Complement component (5574385), Aedes aegypti

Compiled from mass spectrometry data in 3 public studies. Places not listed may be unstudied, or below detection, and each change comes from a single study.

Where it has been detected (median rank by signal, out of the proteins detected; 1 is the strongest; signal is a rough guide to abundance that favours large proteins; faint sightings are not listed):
adult female  #250 of 450 (1 study)
testis (Aedes aegypti with Wolbachia pipientis)  #830 of 2400 (1 study)
Aag-2 cells  #660 of 1400 (1 study)